## Os02g0122300 (Eukaryotic translation initiation factor 3 subunit J) in Oryza sativa

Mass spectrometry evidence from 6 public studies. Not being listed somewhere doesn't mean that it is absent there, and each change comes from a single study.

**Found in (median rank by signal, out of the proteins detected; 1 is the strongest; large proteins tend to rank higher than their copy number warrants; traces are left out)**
* cultured cells [no. 390 of 1900 (1 study)]
* seed [no. 1000 of 6000 (1 study)]
* seedling [no. 1300 of 4200 (1 study)]
* shoot (Oryza sativa with Rhizoctonia solani) [no. 1400 of 4300 (1 study)]
* shoot [no. 1600 of 4300 (1 study)]
* leaf [no. 2800 of 6800 (2 studies, 2600 to 3100)]

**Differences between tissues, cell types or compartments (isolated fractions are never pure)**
* seed vs leaf, in Oryza sativa: 17x higher (n=3)